Title: EPM2AIP1 – EPM2A interacting protein 1, Equus caballus

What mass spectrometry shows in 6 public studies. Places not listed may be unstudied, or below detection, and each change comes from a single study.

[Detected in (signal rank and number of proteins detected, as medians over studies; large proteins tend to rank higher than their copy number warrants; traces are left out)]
- right atrium; #1500 of 3900 (2 studies, 840 to 2200)
- left atrium; #1400 of 3100 (3 studies, 830 to 2400)
- left ventricle; #1800 of 3600 (2 studies, 1000 to 2500)
- endometrium; #1400 of 2000 (1 study)
- articular cartilage; #1800 of 3000 (1 study)
- superficial digital flexor tendon; #2300 of 4600 (1 study)
- right ventricle; #2500 of 4600 (1 study)
- common digital extensor tendon; #2400 of 3800 (1 study)
- deep digital flexor tendon; #2600 of 3900 (1 study)